Drosophila melanogaster Tim17b – Translocase of the inner mitochondrial membrane 17b, isoform A [Q7PLT4]

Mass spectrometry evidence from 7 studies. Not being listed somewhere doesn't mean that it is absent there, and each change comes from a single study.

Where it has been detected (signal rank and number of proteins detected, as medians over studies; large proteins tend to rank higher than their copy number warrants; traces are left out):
prepupa | rank 1500 of 6900 (1 study)
flight muscle | rank 1000 of 2200 (1 study)
larva | rank 1800 of 5100 (2 studies, 1600 to 2000)
head | rank 2300 of 5800 (2 studies, 1700 to 2900)

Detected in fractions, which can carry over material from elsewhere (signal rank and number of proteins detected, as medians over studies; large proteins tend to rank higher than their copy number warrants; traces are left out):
Kc167 cells, nucleus | rank 830 of 3600 (1 study)
L2-4 cells, final pellet | rank 850 of 3300 (1 study)